Title: Candida albicans NOG2 (Nucleolar GTP-binding protein 2)

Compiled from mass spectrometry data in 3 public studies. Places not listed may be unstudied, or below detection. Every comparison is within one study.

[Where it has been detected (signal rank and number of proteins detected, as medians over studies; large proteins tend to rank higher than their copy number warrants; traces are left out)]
- cultured cells: #950 of 3800 (2 studies, 740 to 1200)
- bone marrow-derived macrophages (Mus musculus with Candida albicans): #5600 of 9300 (1 study)

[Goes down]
- YNB-NAG vs YNB minimal medium, in Candida albicans SC5314 cells: 2-fold (n=4)
- Lee medium vs YNB minimal medium, in Candida albicans SC5314 cells: 2.1-fold (n=4)